**PF3D7_1004300, E3 ubiquitin-protein ligase, putative, Plasmodium falciparum**

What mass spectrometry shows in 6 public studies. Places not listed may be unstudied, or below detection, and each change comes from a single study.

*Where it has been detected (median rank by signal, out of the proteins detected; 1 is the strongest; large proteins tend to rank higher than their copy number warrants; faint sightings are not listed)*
* gametocytes; rank 650 of 4300 (1 study)
* cultured cells (Plasmodium falciparum with Homo sapiens); rank 670 of 2500 (1 study)
* asexual blood stage (Plasmodium falciparum with Homo sapiens); rank 1200 of 5900 (1 study)
* cultured cells; rank 1000 of 3800 (2 studies, 830 to 1200)
* stage V gametocytes; rank 1100 of 2300 (1 study)

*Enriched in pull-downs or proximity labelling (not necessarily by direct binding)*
* PF3D7_0306100-GFP pull-down vs control beads [GFP-trap pull-downs from nuclear extract of mixed-stage asexual Plasmodium falciparum 3D7 parasites]: 2.8-fold (n=4)